**Free fatty acids in serum of uncolonized C57BL/6 mice**

Serum was taken from wild-type C57BL/6 mice on a chow diet that had not been colonized with the gut protozoan Tritrichomonas musculis. Free fatty acids were extracted, converted to methyl esters and quantified by targeted GC-MS. Serum was measured alongside intestinal samples, diet and protozoan cells in a study of whether the protozoan releases free arachidonic acid into the host gut.

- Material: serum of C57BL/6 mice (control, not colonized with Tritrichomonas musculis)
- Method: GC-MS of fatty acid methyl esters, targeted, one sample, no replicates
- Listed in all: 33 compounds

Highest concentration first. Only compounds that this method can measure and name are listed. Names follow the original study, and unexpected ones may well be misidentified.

| Rank | Metabolite |
| --- | --- |
| 1 | Palmitic acid |
| 2 | Linoleic acid |
| 3 | Oleic acid |
| 4 | Stearic acid |
| 5 | Arachidonic acid |
| 6 | Docosahexaenoic acid |
| 7 | Palmitoleic acid |
| 8 | Vaccenic acid |
| 9 | Dihomo-gamma-linolenic acid |
| 10 | FA 18:3 |
| 11 | Gondoic acid |
| 12 | Myristic acid |
| 13 | Eicosadienoic acid |
| 14 | Eicosapentaenoic acid |
| 15 | Docosapentaenoic acid |
| 16 | Heptadecanoic acid |
| 17 | gamma-Linolenic acid |
| 18 | Behenic acid |
| 19 | Pentadecanoic acid |
| 20 | Adrenic acid |
| 21 | Erucic acid |
| 22 | Arachidic acid |
| 23 | Myristoleic acid |
| 24 | Brassidic acid |
| 25 | Elaidic acid |
| 26 | FA 17:1 |
| 27 | Nonadecenoic acid |
| 28 | Lignoceric acid |
| 29 | Eicosatrienoic acid |
| 30 | Octanoic acid |
| 31 | Decanoic acid |
| 32 | Heneicosanoic acid |
| 33 | Lauric acid |

Palmitic, linoleic, oleic and stearic acids make up most of the measured pool, as expected for circulating non-esterified fatty acids. Arachidonic and docosahexaenoic acids follow. Serum free fatty acids can rise during clotting and handling through ongoing lipolysis.